VIT_06s0080g00550 – RNA helicase in Vitis vinifera [F6HHF5]

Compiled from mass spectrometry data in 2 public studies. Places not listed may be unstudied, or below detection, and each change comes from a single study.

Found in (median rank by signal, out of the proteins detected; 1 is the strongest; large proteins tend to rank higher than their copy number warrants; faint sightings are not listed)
- young leaf (Vitis vinifera with Grapevine red blotch virus)	#660 of 2400 (1 study)
- young leaf	#660 of 2400 (1 study)
- leaf petiole	#1400 of 3900 (1 study)
- leaf petiole (Vitis vinifera with Grapevine red blotch virus)	#1400 of 4000 (1 study)
- berry mesocarp	#900 of 1400 (1 study)
- leaf	#1400 of 2900 (1 study)
- leaf (Vitis vinifera with Grapevine red blotch virus)	#1400 of 3000 (1 study)

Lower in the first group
- post-veraison vs pre-veraison [berry mesocarp of Niagara Rosada grapevine]: 2× (n=3)
- post-veraison vs veraison [berry mesocarp of Niagara Rosada grapevine]: 2.1× (n=3)